**Mus musculus AU022252, Uncharacterized protein C1orf50 homolog**

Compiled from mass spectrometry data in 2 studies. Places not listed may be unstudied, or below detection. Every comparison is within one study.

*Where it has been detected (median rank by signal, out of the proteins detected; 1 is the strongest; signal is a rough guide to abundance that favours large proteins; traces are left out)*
- Hepa 1-6 cells | #2400 of 4500 (1 study)

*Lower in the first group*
- serum/LIF steady state vs 2iL ground state [mouse E14Tg2a embryonic stem cells]: quantified only in 2iL ground state (n=3)
- epiblast-like stem cells (72 h) vs 2iL ground state [mouse E14Tg2a embryonic stem cells]: 2.9× (n=3)
- 2iL to serum/LIF for 3 days vs 2iL [mouse E14Tg2a embryonic stem cells]: 4.7× (n=3)
- 2iL to serum/LIF for 7 days vs 2iL [mouse E14Tg2a embryonic stem cells]: 2× (n=3)